GYS1 (Equus caballus glycogen synthase 1 (muscle) (GYS1), mRNA.) in Equus caballus

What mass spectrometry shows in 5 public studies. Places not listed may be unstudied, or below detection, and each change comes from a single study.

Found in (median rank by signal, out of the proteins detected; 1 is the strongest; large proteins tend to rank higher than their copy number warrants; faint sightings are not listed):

- left ventricle [#250 of 3600 (2 studies, 170 to 330)]
- left atrium [#280 of 3100 (3 studies, 280 to 500)]
- right ventricle [#400 of 4600 (1 study)]
- right atrium [#380 of 3900 (2 studies, 250 to 500)]
- deep digital flexor tendon [#2300 of 3900 (1 study)]
- articular cartilage [#2000 of 3000 (1 study)]
- superficial digital flexor tendon [#3000 of 4600 (1 study)]